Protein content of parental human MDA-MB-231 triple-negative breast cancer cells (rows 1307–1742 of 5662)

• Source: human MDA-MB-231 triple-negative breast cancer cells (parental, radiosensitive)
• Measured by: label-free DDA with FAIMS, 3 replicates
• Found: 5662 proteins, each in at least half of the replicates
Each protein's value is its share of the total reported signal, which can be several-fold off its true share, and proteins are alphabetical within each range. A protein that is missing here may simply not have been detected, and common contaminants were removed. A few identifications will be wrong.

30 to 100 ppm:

| Gene | Protein id | Name |
| --- | --- | --- |
| AARSD1 | Q9BTE6 | Alanyl-tRNA editing protein Aarsd1 |
| AASDHPPT | Q9NRN7 | L-aminoadipate-semialdehyde dehydrogenase-phosphopantetheinyl transferase |
| ABCD3 | P28288 | ATP-binding cassette sub-family D member 3 |
| ACBD3 | Q9H3P7 | Golgi resident protein GCP60 |
| ACOT2 | P49753 | Acyl-coenzyme A thioesterase 2, mitochondrial |
| ADPRS | Q9NX46 | ADP-ribosylhydrolase ARH3 |
| AHCTF1 | Q8WYP5 | Protein ELYS |
| AHCYL1 | O43865 | S-adenosylhomocysteine hydrolase-like protein 1 |
| AK3 | Q9UIJ7 | GTP:AMP phosphotransferase AK3, mitochondrial |
| AKR1A1 | P14550 | Aldo-keto reductase family 1 member A1 |
| ALDH3A2 | P51648 | Aldehyde dehydrogenase family 3 member A2 |
| ALDOC | P09972 | Fructose-bisphosphate aldolase C |
| AMPD2 | Q01433 | AMP deaminase 2 |
| ANKRD17 | O75179 | Ankyrin repeat domain-containing protein 17 |
| ANXA4 | P09525 | Annexin A4 |
| AP2M1 | Q96CW1 | AP-2 complex subunit mu |
| AP3D1 | O14617 | AP-3 complex subunit delta-1 |
| APBB1IP | Q7Z5R6 | Amyloid beta A4 precursor protein-binding family B member 1-interacting protein |
| ARF6 | P62330 | ADP-ribosylation factor 6 |
| ARFGAP2 | Q8N6H7 | ADP-ribosylation factor GTPase-activating protein 2 |
| ARFIP1 | P53367 | Arfaptin-1 |
| ARGLU1 | Q9NWB6 | Arginine and glutamate-rich protein 1 |
| ARHGAP29 | Q52LW3 | Rho GTPase-activating protein 29 |
| ARL3 | P36405 | ADP-ribosylation factor-like protein 3 |
| ARL6IP1 | Q15041 | ADP-ribosylation factor-like protein 6-interacting protein 1 |
| ARL8B | Q9NVJ2 | ADP-ribosylation factor-like protein 8B |
| ARPC5L | Q9BPX5 | Actin-related protein 2/3 complex subunit 5-like protein |
| ARPP19 | P56211 | cAMP-regulated phosphoprotein 19 |
| ATAD1 | Q8NBU5 | Outer mitochondrial transmembrane helix translocase |
| ATP13A1 | Q9HD20 | Endoplasmic reticulum transmembrane helix translocase |
| ATP1B1 | P05026 | Sodium/potassium-transporting ATPase subunit beta-1 |
| ATP5F1E | P56381 | ATP synthase F(1) complex subunit epsilon, mitochondrial |
| ATP5ME | P56385 | ATP synthase F(0) complex subunit e, mitochondrial |
| ATP5PD | O75947 | ATP synthase peripheral stalk subunit d, mitochondrial |
| ATP6V1B2 | P21281 | V-type proton ATPase subunit B, brain isoform |
| ATP6V1C1 | P21283 | V-type proton ATPase subunit C 1 |
| ATP6V1E1 | P36543 | V-type proton ATPase subunit E 1 |
| ATXN10 | Q9UBB4 | Ataxin-10 |
| ATXN2 | Q99700 | Ataxin-2 |
| AUP1 | Q9Y679 | Lipid droplet-regulating VLDL assembly factor AUP1 |
| AXL | P30530 | Tyrosine-protein kinase receptor UFO |
| BAIAP2 | Q9UQB8 | BAR/IMD domain-containing adapter protein 2 |
| BCAR3 | O75815 | Breast cancer anti-estrogen resistance protein 3 |
| BCAT1 | P54687 | Branched-chain-amino-acid aminotransferase, cytosolic |
| C11orf68 | Q9H3H3 | UPF0696 protein C11orf68 |
| C8orf33 | Q9H7E9 | UPF0488 protein C8orf33 |
| CAB39 | Q9Y376 | Calcium-binding protein 39 |
| CAP2 | P40123 | Adenylyl cyclase-associated protein 2 |
| CBR3 | O75828 | Carbonyl reductase [NADPH] 3 |
| CCDC86 | Q9H6F5 | Coiled-coil domain-containing protein 86 |
| CD151 | P48509 | CD151 antigen |
| CDC27 | P30260 | Cell division cycle protein 27 homolog |
| CDK6 | Q00534 | Cyclin-dependent kinase 6 |
| CDKN2AIP | Q9NXV6 | CDKN2A-interacting protein |
| CELF1 | Q92879 | CUGBP Elav-like family member 1 |
| CERS2 | Q96G23 | Ceramide synthase 2 |
| CFDP1 | Q9UEE9 | Craniofacial development protein 1 |
| CFL2 | Q9Y281 | Cofilin-2 |
| CHAMP1 | Q96JM3 | Chromosome alignment-maintaining phosphoprotein 1 |
| CHLSN | Q9BRJ6 | Protein cholesin |
| CHMP2B | Q9UQN3 | Charged multivesicular body protein 2b |
| CHMP3 | Q9Y3E7 | Charged multivesicular body protein 3 |
| CISD2 | Q8N5K1 | CDGSH iron-sulfur domain-containing protein 2 |
| CKS1B | P61024 | Cyclin-dependent kinases regulatory subunit 1 |
| CLPB | Q9H078 | Mitochondrial disaggregase |
| CMBL | Q96DG6 | Carboxymethylenebutenolidase homolog |
| COPS4 | Q9BT78 | COP9 signalosome complex subunit 4 |
| COPS6 | Q7L5N1 | COP9 signalosome complex subunit 6 |
| CPD | O75976 | Carboxypeptidase D |
| CPSF2 | Q9P2I0 | Cleavage and polyadenylation specificity factor subunit 2 |
| CPSF7 | Q8N684 | Cleavage and polyadenylation specificity factor subunit 7 |
| CRTAP | O75718 | Cartilage-associated protein |
| CSK | P41240 | Tyrosine-protein kinase CSK |
| CSNK2A2 | P19784 | Casein kinase II subunit alpha' |
| CSTF1 | Q05048 | Cleavage stimulation factor subunit 1 |
| CSTF3 | Q12996 | Cleavage stimulation factor subunit 3 |
| CUL5 | Q93034 | Cullin-5 |
| CYP51A1 | Q16850 | Lanosterol 14-alpha demethylase |
| CZIB | Q9NWV4 | CXXC motif containing zinc binding protein |
| DAP3 | P51398 | Small ribosomal subunit protein mS29 |
| DBN1 | Q16643 | Drebrin |
| DCAF6 | Q58WW2 | DDB1- and CUL4-associated factor 6 |
| DCK | P27707 | Deoxycytidine kinase |
| DDX18 | Q9NVP1 | ATP-dependent RNA helicase DDX18 |
| DDX20 | Q9UHI6 | Probable ATP-dependent RNA helicase DDX20 |
| DDX41 | Q9UJV9 | Probable ATP-dependent RNA helicase DDX41 |
| DHCR24 | Q15392 | Delta(24)-sterol reductase |
| DHFR | P00374 | Dihydrofolate reductase |
| DHX36 | Q9H2U1 | ATP-dependent DNA/RNA helicase DHX36 |
| DHX38 | Q92620 | Pre-mRNA-splicing factor ATP-dependent RNA helicase PRP16 |
| DNAAF5 | Q86Y56 | Dynein axonemal assembly factor 5 |
| DRAP1 | Q14919 | Dr1-associated corepressor |
| DRG1 | Q9Y295 | Developmentally-regulated GTP-binding protein 1 |
| DYNC1LI2 | O43237 | Cytoplasmic dynein 1 light intermediate chain 2 |
| DYNLL2 | Q96FJ2 | Dynein light chain 2, cytoplasmic |
| EDC3 | Q96F86 | Enhancer of mRNA-decapping protein 3 |
| EIF1 | P41567 | Eukaryotic translation initiation factor 1 |
| EIF2B3 | Q9NR50 | Translation initiation factor eIF2B subunit gamma |
| EIF2B4 | Q9UI10 | Translation initiation factor eIF2B subunit delta |
| EIF2B5 | Q13144 | Translation initiation factor eIF2B subunit epsilon |
| EIF3K | Q9UBQ5 | Eukaryotic translation initiation factor 3 subunit K |
| ELP1 | O95163 | Elongator complex protein 1 |
| EMC1 | Q8N766 | ER membrane protein complex subunit 1 |
| EMG1 | Q92979 | Ribosomal RNA small subunit methyltransferase NEP1 |
| EPS8L2 | Q9H6S3 | Epidermal growth factor receptor kinase substrate 8-like protein 2 |
| ERBIN | Q96RT1 | Erbin |
| ERP44 | Q9BS26 | Endoplasmic reticulum resident protein 44 |
| ESD | P10768 | S-formylglutathione hydrolase |
| EXOSC5 | Q9NQT4 | Exosome complex component RRP46 |
| EXOSC7 | Q15024 | Exosome complex component RRP42 |
| EXOSC8 | Q96B26 | Exosome complex component RRP43 |
| EXOSC9 | Q06265 | Exosome complex component RRP45 |
| FAF2 | Q96CS3 | FAS-associated factor 2 |
| FAM136A | Q96C01 | Protein FAM136A |
| FAM162A | Q96A26 | Protein FAM162A |
| FAM3C | Q92520 | Protein FAM3C |
| FAM50A | Q14320 | Protein FAM50A |
| FAM98B | Q52LJ0 | Protein FAM98B |
| FHOD1 | Q9Y613 | FH1/FH2 domain-containing protein 1 |
| FKBP10 | Q96AY3 | Peptidyl-prolyl cis-trans isomerase FKBP10 |
| FKBP2 | P26885 | Peptidyl-prolyl cis-trans isomerase FKBP2 |
| FNBP1 | Q96RU3 | Formin-binding protein 1 |
| FOXK1 | P85037 | Forkhead box protein K1 |
| GAR1 | Q9NY12 | H/ACA ribonucleoprotein complex subunit 1 |
| GATAD2B | Q8WXI9 | Transcriptional repressor p66-beta |
| GBF1 | Q92538 | Golgi-specific brefeldin A-resistance guanine nucleotide exchange factor 1 |
| GBP1 | P32455 | Guanylate-binding protein 1 |
| GEMIN4 | P57678 | Gem-associated protein 4 |
| GET3 | O43681 | ATPase GET3 |
| GFUS | Q13630 | GDP-L-fucose synthase |
| GGCT | O75223 | Gamma-glutamylcyclotransferase |
| GHITM | Q9H3K2 | Growth hormone-inducible transmembrane protein |
| GIGYF2 | Q6Y7W6 | GRB10-interacting GYF protein 2 |
| GIPC1 | O14908 | PDZ domain-containing protein GIPC1 |
| GLS2 | Q9UI32 | Glutaminase liver isoform, mitochondrial |
| GMDS | O60547 | GDP-mannose 4,6 dehydratase |
| GMFB | P60983 | Glia maturation factor beta |
| GMPR2 | Q9P2T1 | GMP reductase 2 |
| GNA11 | P29992 | Guanine nucleotide-binding protein subunit alpha-11 |
| GNAI2 | P04899 | Guanine nucleotide-binding protein G(i) subunit alpha-2 |
| GNG12 | Q9UBI6 | Guanine nucleotide-binding protein G(I)/G(S)/G(O) subunit gamma-12 |
| GNL3 | Q9BVP2 | Guanine nucleotide-binding protein-like 3 |
| GOLGA3 | Q08378 | Golgin subfamily A member 3 |
| GPATCH4 | Q5T3I0 | G patch domain-containing protein 4 |
| GPHN | Q9NQX3 | Gephyrin |
| GPKOW | Q92917 | G-patch domain and KOW motifs-containing protein |
| GRHPR | Q9UBQ7 | Glyoxylate reductase/hydroxypyruvate reductase |
| GRPEL1 | Q9HAV7 | GrpE protein homolog 1, mitochondrial |
| GTF2F1 | P35269 | General transcription factor IIF subunit 1 |
| HACD3 | Q9P035 | Very-long-chain (3R)-3-hydroxyacyl-CoA dehydratase 3 |
| HAT1 | O14929 | Histone acetyltransferase type B catalytic subunit |
| HDGFL2 | Q7Z4V5 | Hepatoma-derived growth factor-related protein 2 |
| HIBCH | Q6NVY1 | 3-hydroxyisobutyryl-CoA hydrolase, mitochondrial |
| HMBS | P08397 | Porphobilinogen deaminase |
| HMGB3 | O15347 | High mobility group protein B3 |
| HMGCS1 | Q01581 | Hydroxymethylglutaryl-CoA synthase, cytoplasmic |
| HMOX2 | P30519 | Heme oxygenase 2 |
| HPCAL1 | P37235 | Hippocalcin-like protein 1 |
| HSPA14 | Q0VDF9 | Heat shock 70 kDa protein 14 |
| HSPB1 | P04792 | Heat shock protein beta-1 |
| HTATSF1 | O43719 | 17S U2 SnRNP complex component HTATSF1 |
| IDH3B | O43837 | Isocitrate dehydrogenase [NAD] subunit beta, mitochondrial |
| IFIT5 | Q13325 | Interferon-induced protein with tetratricopeptide repeats 5 |
| IGF2BP2 | Q9Y6M1 | Insulin-like growth factor 2 mRNA-binding protein 2 |
| IGF2R | P11717 | Cation-independent mannose-6-phosphate receptor |
| IK | Q13123 | Protein Red |
| ILKAP | Q9H0C8 | Integrin-linked kinase-associated serine/threonine phosphatase 2C |
| IMUP | Q9GZP8 | Immortalization up-regulated protein |
| IRF2BP1 | Q8IU81 | Interferon regulatory factor 2-binding protein 1 |
| IST1 | P53990 | IST1 homolog |
| ITGA2 | P17301 | Integrin alpha-2 |
| IWS1 | Q96ST2 | Protein IWS1 homolog |
| KIAA1143 | Q96AT1 | Uncharacterized protein KIAA1143 |
| KIF15 | Q9NS87 | Kinesin-like protein KIF15 |
| KIFBP | Q96EK5 | KIF-binding protein |
| KNTC1 | P50748 | Kinetochore-associated protein 1 |
| KPNA1 | P52294 | Importin subunit alpha-5 |
| KPNA6 | O60684 | Importin subunit alpha-7 |
| LACTB2 | Q53H82 | Endoribonuclease LACTB2 |
| LGALS1 | P09382 | Galectin-1 |
| LGALS3 | P17931 | Galectin-3 |
| LMNB1 | P20700 | Lamin-B1 |
| LMNB2 | Q03252 | Lamin-B2 |
| LPCAT3 | Q6P1A2 | Lysophospholipid acyltransferase 5 |
| LPP | Q93052 | Lipoma-preferred partner |
| LRPAP1 | P30533 | Alpha-2-macroglobulin receptor-associated protein |
| LSM4 | Q9Y4Z0 | U6 snRNA-associated Sm-like protein LSm4 |
| LSS | P48449 | Lanosterol synthase |
| LTV1 | Q96GA3 | Protein LTV1 homolog |
| LUC7L3 | O95232 | Luc7-like protein 3 |
| MAD2L1 | Q13257 | Mitotic spindle assembly checkpoint protein MAD2A |
| MAP1S | Q66K74 | Microtubule-associated protein 1S |
| MAP4K4 | O95819 | Mitogen-activated protein kinase kinase kinase kinase 4 |
| MAPK14 | Q16539 | Mitogen-activated protein kinase 14 |
| MAVS | Q7Z434 | Mitochondrial antiviral-signaling protein |
| MBNL1 | Q9NR56 | Muscleblind-like protein 1 |
| MBOAT7 | Q96N66 | Membrane-bound acylglycerophosphatidylinositol O-acyltransferase MBOAT7 |
| MCCC2 | Q9HCC0 | Methylcrotonoyl-CoA carboxylase beta chain, mitochondrial |
| MCTS1 | Q9ULC4 | Malignant T-cell-amplified sequence 1 |
| MESD | Q14696 | LRP chaperone MESD |
| METAP1 | P53582 | Methionine aminopeptidase 1 |
| MFN2 | O95140 | Mitofusin-2 |
| MGST1 | P10620 | Microsomal glutathione S-transferase 1 |
| MIA3 | Q5JRA6 | Transport and Golgi organization protein 1 homolog |
| MLKL | Q8NB16 | Mixed lineage kinase domain-like protein |
| MOB1B | Q7L9L4 | MOB kinase activator 1B |
| MOGS | Q13724 | Mannosyl-oligosaccharide glucosidase |
| MORF4L2 | Q15014 | Mortality factor 4-like protein 2 |
| MRE11 | P49959 | Double-strand break repair protein MRE11 |
| MRPL1 | Q9BYD6 | Large ribosomal subunit protein uL1m |
| MRPS23 | Q9Y3D9 | Small ribosomal subunit protein mS23 |
| MRPS26 | Q9BYN8 | Small ribosomal subunit protein mS26 |
| MRPS28 | Q9Y2Q9 | Small ribosomal subunit protein bS1m |
| MRPS34 | P82930 | Small ribosomal subunit protein mS34 |
| MRPS6 | P82932 | Small ribosomal subunit protein bS6m |
| MRTO4 | Q9UKD2 | mRNA turnover protein 4 homolog |
| MT-CO2 | P00403 | Cytochrome c oxidase subunit 2 |
| MTCH2 | Q9Y6C9 | Mitochondrial carrier homolog 2 |
| MTHFD2 | P13995 | Bifunctional methylenetetrahydrofolate dehydrogenase/cyclohydrolase, mitochondrial |
| MVD | P53602 | Diphosphomevalonate decarboxylase |
| MYG1 | Q9HB07 | MYG1 exonuclease |
| MYO1B | O43795 | Unconventional myosin-Ib |
| MYO6 | Q9UM54 | Unconventional myosin-VI |
| NAGK | Q9UJ70 | N-acetyl-D-glucosamine kinase |
| NASP | P49321 | Nuclear autoantigenic sperm protein |
| NAT10 | Q9H0A0 | RNA cytidine acetyltransferase |
| NCBP1 | Q09161 | Nuclear cap-binding protein subunit 1 |
| NCLN | Q969V3 | BOS complex subunit NCLN |
| NCOR2 | Q9Y618 | Nuclear receptor corepressor 2 |
| NCSTN | Q92542 | Nicastrin |
| NDC80 | O14777 | Kinetochore protein NDC80 homolog |
| NDUFAF2 | Q8N183 | NADH dehydrogenase [ubiquinone] 1 alpha subcomplex assembly factor 2 |
| NDUFV1 | P49821 | NADH dehydrogenase [ubiquinone] flavoprotein 1, mitochondrial |
| NEDD4 | P46934 | E3 ubiquitin-protein ligase NEDD4 |
| NELFB | Q8WX92 | Negative elongation factor B |
| NEMF | O60524 | Ribosome quality control complex subunit NEMF |
| NHERF2 | Q15599 | Na(+)/H(+) exchange regulatory cofactor NHE-RF2 |
| NHLRC2 | Q8NBF2 | NHL repeat-containing protein 2 |
| NIBAN1 | Q9BZQ8 | Protein Niban 1 |
| NLN | Q9BYT8 | Neurolysin, mitochondrial |
| NOB1 | Q9ULX3 | RNA-binding protein NOB1 |
| NOP56 | O00567 | Nucleolar protein 56 |
| NOP58 | Q9Y2X3 | Nucleolar protein 58 |
| NPC2 | P61916 | NPC intracellular cholesterol transporter 2 |
| NUFIP2 | Q7Z417 | FMR1-interacting protein NUFIP2 |
| NUP107 | P57740 | Nuclear pore complex protein Nup107 |
| NUP54 | Q7Z3B4 | Nucleoporin p54 |
| NUP88 | Q99567 | Nuclear pore complex protein Nup88 |
| NXF1 | Q9UBU9 | Nuclear RNA export factor 1 |
| OCIAD1 | Q9NX40 | OCIA domain-containing protein 1 |
| OCIAD2 | Q56VL3 | OCIA domain-containing protein 2 |
| OSBP | P22059 | Oxysterol-binding protein 1 |
| OSBPL8 | Q9BZF1 | Oxysterol-binding protein-related protein 8 |
| OXA1L | Q15070 | Mitochondrial inner membrane protein OXA1L |
| OXCT1 | P55809 | Succinyl-CoA:3-ketoacid coenzyme A transferase 1, mitochondrial |
| PAF1 | Q8N7H5 | RNA polymerase II-associated factor 1 homolog |
| PAPOLA | P51003 | Poly(A) polymerase alpha |
| PARVA | Q9NVD7 | Alpha-parvin |
| PBK | Q96KB5 | Lymphokine-activated killer T-cell-originated protein kinase |
| PC | P11498 | Pyruvate carboxylase, mitochondrial |
| PDCL3 | Q9H2J4 | Phosducin-like protein 3 |
| PFDN2 | Q9UHV9 | Prefoldin subunit 2 |
| PFKL | P17858 | ATP-dependent 6-phosphofructokinase, liver type |
| PGM3 | O95394 | Phosphoacetylglucosamine mutase |
| PHAX | Q9H814 | Phosphorylated adapter RNA export protein |
| PHF5A | Q7RTV0 | PHD finger-like domain-containing protein 5A |
| PHLDB2 | Q86SQ0 | Pleckstrin homology-like domain family B member 2 |
| PICALM | Q13492 | Phosphatidylinositol-binding clathrin assembly protein |
| PIK3R4 | Q99570 | Phosphoinositide 3-kinase regulatory subunit 4 |
| PKN2 | Q16513 | Serine/threonine-protein kinase N2 |
| PLAUR | Q03405 | Urokinase plasminogen activator surface receptor |
| PLOD3 | O60568 | Multifunctional procollagen lysine hydroxylase and glycosyltransferase LH3 |
| PLRG1 | O43660 | Pleiotropic regulator 1 |
| PLS1 | Q14651 | Plastin-1 |
| PMM2 | O15305 | Phosphomannomutase 2 |
| PMPCA | Q10713 | Mitochondrial-processing peptidase subunit alpha |
| PMPCB | O75439 | Mitochondrial-processing peptidase subunit beta |
| POFUT1 | Q9H488 | GDP-fucose protein O-fucosyltransferase 1 |
| POGLUT3 | Q7Z4H8 | Protein O-glucosyltransferase 3 |
| POLDIP2 | Q9Y2S7 | Polymerase delta-interacting protein 2 |
| POLR1A | O95602 | DNA-directed RNA polymerase I subunit RPA1 |
| POLR1C | O15160 | DNA-directed RNA polymerases I and III subunit RPAC1 |
| POR | P16435 | NADPH--cytochrome P450 reductase |
| PPIH | O43447 | Peptidyl-prolyl cis-trans isomerase H |
| PPP1CB | P62140 | Serine/threonine-protein phosphatase PP1-beta catalytic subunit |
| PPP1CC | P36873 | Serine/threonine-protein phosphatase PP1-gamma catalytic subunit |
| PPP1R18 | Q6NYC8 | Phostensin |
| PPP1R7 | Q15435 | Protein phosphatase 1 regulatory subunit 7 |
| PPP1R8 | Q12972 | Nuclear inhibitor of protein phosphatase 1 |
| PPP2R5D | Q14738 | Serine/threonine-protein phosphatase 2A 56 kDa regulatory subunit delta isoform |
| PPP3CA | Q08209 | Protein phosphatase 3 catalytic subunit alpha |
| PPP6C | O00743 | Serine/threonine-protein phosphatase 6 catalytic subunit |
| PPP6R3 | Q5H9R7 | Serine/threonine-protein phosphatase 6 regulatory subunit 3 |
| PRDX5 | P30044 | Peroxiredoxin-5, mitochondrial |
| PRIM1 | P49642 | DNA primase small subunit |
| PRKAR1A | P10644 | cAMP-dependent protein kinase type I-alpha regulatory subunit |
| PRP4K | Q13523 | Serine/threonine-protein kinase PRP4 homolog |
| PSMD5 | Q16401 | 26S proteasome non-ATPase regulatory subunit 5 |
| PSME4 | Q14997 | Proteasome activator complex subunit 4 |
| PSMG1 | O95456 | Proteasome assembly chaperone 1 |
| PTGES2 | Q9H7Z7 | Prostaglandin E synthase 2 |
| PTMA | P06454 | Prothymosin alpha |
| PTPA | Q15257 | Serine/threonine-protein phosphatase 2A activator |
| PTPN12 | Q05209 | Tyrosine-protein phosphatase non-receptor type 12 |
| PTPN23 | Q9H3S7 | Tyrosine-protein phosphatase non-receptor type 23 |
| PUM1 | Q14671 | Pumilio homolog 1 |
| PURA | Q00577 | Transcriptional activator protein Pur-alpha |
| QNG1 | Q5T6V5 | Queuosine 5'-phosphate N-glycosylase/hydrolase |
| RAB13 | P51153 | Ras-related protein Rab-13 |
| RAB18 | Q9NP72 | Ras-related protein Rab-18 |
| RAB21 | Q9UL25 | Ras-related protein Rab-21 |
| RAB34 | Q9BZG1 | Ras-related protein Rab-34 |
| RAB35 | Q15286 | Ras-related protein Rab-35 |
| RAB3GAP1 | Q15042 | Rab3 GTPase-activating protein catalytic subunit |
| RAB3GAP2 | Q9H2M9 | Rab3 GTPase-activating protein non-catalytic subunit |
| RAB6A | P20340 | Ras-related protein Rab-6A |
| RAD23B | P54727 | UV excision repair protein RAD23 homolog B |
| RALA | P11233 | Ras-related protein Ral-A |
| RAP2B | P61225 | Ras-related protein Rap-2b |
| RBBP4 | Q09028 | Histone-binding protein RBBP4 |
| RBM10 | P98175 | RNA-binding protein 10 |
| RBMX | P38159 | RNA-binding motif protein, X chromosome |
| RDH11 | Q8TC12 | Retinol dehydrogenase 11 |
| RELA | Q04206 | Transcription factor p65 |
| REPS1 | Q96D71 | RalBP1-associated Eps domain-containing protein 1 |
| RFC3 | P40938 | Replication factor C subunit 3 |
| RFTN1 | Q14699 | Raftlin |
| RIC8A | Q9NPQ8 | Chaperone Ric-8A |
| RIF1 | Q5UIP0 | Telomere-associated protein RIF1 |
| RNH1 | P13489 | Ribonuclease inhibitor |
| RNMT | O43148 | mRNA cap guanine-N(7) methyltransferase |
| RPIA | P49247 | Ribose-5-phosphate isomerase |
| RPL37A | P61513 | Large ribosomal subunit protein eL43 |
| RPL38 | P63173 | Large ribosomal subunit protein eL38 |
| RPL39 | P62891 | Large ribosomal subunit protein eL39 |
| RPRD1B | Q9NQG5 | Regulation of nuclear pre-mRNA domain-containing protein 1B |
| RPS29 | P62273 | Small ribosomal subunit protein uS14 |
| RPS6KA3 | P51812 | Ribosomal protein S6 kinase alpha-3 |
| RRAS2 | P62070 | Ras-related protein R-Ras2 |
| RRP1B | Q14684 | Ribosomal RNA processing protein 1 homolog B |
| RSL1D1 | O76021 | Ribosomal L1 domain-containing protein 1 |
| RTF1 | Q92541 | RNA polymerase-associated protein RTF1 homolog |
| RTN3 | O95197 | Reticulon-3 |
| RUFY1 | Q96T51 | RUN and FYVE domain-containing protein 1 |
| S100A11 | P31949 | Protein S100-A11 |
| S100A16 | Q96FQ6 | Protein S100-A16 |
| SACM1L | Q9NTJ5 | Phosphatidylinositol-3-phosphatase SAC1 |
| SBNO1 | A3KN83 | Protein strawberry notch homolog 1 |
| SCRN1 | Q12765 | Secernin-1 |
| SEC11A | P67812 | Signal peptidase complex catalytic subunit SEC11A |
| SEC13 | P55735 | Protein SEC13 homolog |
| SEC63 | Q9UGP8 | Translocation protein SEC63 homolog |
| SERPINB1 | P30740 | Leukocyte elastase inhibitor |
| SF3B6 | Q9Y3B4 | Splicing factor 3B subunit 6 |
| SHMT1 | P34896 | Serine hydroxymethyltransferase, cytosolic |
| SLC25A13 | Q9UJS0 | Electrogenic aspartate/glutamate antiporter SLC25A13, mitochondrial |
| SLC25A4 | P12235 | ADP/ATP translocase 1 |
| SLC29A1 | Q99808 | Equilibrative nucleoside transporter 1 |
| SLC2A1 | P11166 | Solute carrier family 2, facilitated glucose transporter member 1 |
| SLC43A3 | Q8NBI5 | Equilibrative nucleobase transporter 1 |
| SLC7A1 | P30825 | High affinity cationic amino acid transporter 1 |
| SMARCE1 | Q969G3 | SWI/SNF-related matrix-associated actin-dependent regulator of chromatin subfamily E member 1 |
| SMCHD1 | A6NHR9 | Structural maintenance of chromosomes flexible hinge domain-containing protein 1 |
| SMTN | P53814 | Smoothelin |
| SNRNP40 | Q96DI7 | U5 small nuclear ribonucleoprotein 40 kDa protein |
| SNRPE | P62304 | Small nuclear ribonucleoprotein E |
| SNRPG | P62308 | Small nuclear ribonucleoprotein G |
| SNX2 | O60749 | Sorting nexin-2 |
| SNX3 | O60493 | Sorting nexin-3 |
| SNX5 | Q9Y5X3 | Sorting nexin-5 |
| SNX6 | Q9UNH7 | Sorting nexin-6 |
| SOAT1 | P35610 | Sterol O-acyltransferase 1 |
| SOD1 | P00441 | Superoxide dismutase [Cu-Zn] |
| SPAG7 | O75391 | Sperm-associated antigen 7 |
| SPCS2 | Q15005 | Signal peptidase complex subunit 2 |
| SPCS3 | P61009 | Signal peptidase complex subunit 3 |
| SPR | P35270 | Sepiapterin reductase |
| SRSF5 | Q13243 | Serine/arginine-rich splicing factor 5 |
| SSR1 | P43307 | Translocon-associated protein subunit alpha |
| STRN4 | Q9NRL3 | Striatin-4 |
| SUCLA2 | Q9P2R7 | Succinate--CoA ligase [ADP-forming] subunit beta, mitochondrial |
| SUMO2 | P61956 | Small ubiquitin-related modifier 2 |
| SYPL1 | Q16563 | Synaptophysin-like protein 1 |
| TACC1 | O75410 | Transforming acidic coiled-coil-containing protein 1 |
| TAGLN | Q01995 | Transgelin |
| TBC1D4 | O60343 | TBC1 domain family member 4 |
| TERF2IP | Q9NYB0 | Telomeric repeat-binding factor 2-interacting protein 1 |
| TEX264 | Q9Y6I9 | Testis-expressed protein 264 |
| THOC3 | Q96J01 | THO complex subunit 3 |
| THUMPD1 | Q9NXG2 | THUMP domain-containing protein 1 |
| TIMM13 | Q9Y5L4 | Mitochondrial import inner membrane translocase subunit Tim13 |
| TMED7 | Q9Y3B3 | Transmembrane emp24 domain-containing protein 7 |
| TMEM43 | Q9BTV4 | Transmembrane protein 43 |
| TMSB4X | P62328 | Thymosin beta-4 |
| TMX3 | Q96JJ7 | Protein disulfide-isomerase TMX3 |
| TNKS1BP1 | Q9C0C2 | 182 kDa tankyrase-1-binding protein |
| TP53 | P04637 | Cellular tumor antigen p53 |
| TRIP10 | Q15642 | Cdc42-interacting protein 4 |
| TRIP11 | Q15643 | Thyroid receptor-interacting protein 11 |
| TRMT1 | Q9NXH9 | tRNA (guanine(26)-N(2))-dimethyltransferase |
| TRMT5 | Q32P41 | tRNA (guanine(37)-N(1))-methyltransferase |
| TSFM | P43897 | Elongation factor Ts, mitochondrial |
| TTC38 | Q5R3I4 | Tetratricopeptide repeat protein 38 |
| TUBA4A | P68366 | Tubulin alpha-4A chain |
| TUBB6 | Q9BUF5 | Tubulin beta-6 chain |
| TXNDC17 | Q9BRA2 | Thioredoxin domain-containing protein 17 |
| TXNDC9 | O14530 | Thioredoxin domain-containing protein 9 |
| UBAP2 | Q5T6F2 | Ubiquitin-associated protein 2 |
| UBE2C | O00762 | Ubiquitin-conjugating enzyme E2 C |
| UBE2O | Q9C0C9 | (E3-independent) E2 ubiquitin-conjugating enzyme |
| UBE3A | Q05086 | Ubiquitin-protein ligase E3A |
| UBE3C | Q15386 | Ubiquitin-protein ligase E3C |
| UBL5 | Q9BZL1 | Ubiquitin-like protein 5 |
| UBLCP1 | Q8WVY7 | Ubiquitin-like domain-containing CTD phosphatase 1 |
| UBR7 | Q8N806 | Putative E3 ubiquitin-protein ligase UBR7 |
| UFD1 | Q92890 | Ubiquitin recognition factor in ER-associated degradation protein 1 |
| UHRF1 | Q96T88 | E3 ubiquitin-protein ligase UHRF1 |
| UNC13D | Q70J99 | Protein unc-13 homolog D |
| UNC45A | Q9H3U1 | Protein unc-45 homolog A |
| UQCRB | P14927 | Cytochrome b-c1 complex subunit 7 |
| USP39 | Q53GS9 | Ubiquitin carboxyl-terminal hydrolase 39 |
| VAC14 | Q08AM6 | Protein VAC14 homolog |
| VPS29 | Q9UBQ0 | Vacuolar protein sorting-associated protein 29 |
| VTA1 | Q9NP79 | Vacuolar protein sorting-associated protein VTA1 homolog |
| WAPL | Q7Z5K2 | Wings apart-like protein homolog |
| WBP11 | Q9Y2W2 | WW domain-binding protein 11 |
| WBP2 | Q969T9 | WW domain-binding protein 2 |
| WDR82 | Q6UXN9 | WD repeat-containing protein 82 |
| WNK1 | Q9H4A3 | Serine/threonine-protein kinase WNK1 |
| XPOT | O43592 | Exportin-T |
| YME1L1 | Q96TA2 | ATP-dependent zinc metalloprotease YME1L1 |
| YTHDF1 | Q9BYJ9 | YTH domain-containing family protein 1 |
| YTHDF2 | Q9Y5A9 | YTH domain-containing family protein 2 |
| YY1 | P25490 | Transcriptional repressor protein YY1 |
| ZC3H4 | Q9UPT8 | Zinc finger CCCH domain-containing protein 4 |
| ZW10 | O43264 | Centromere/kinetochore protein zw10 homolog |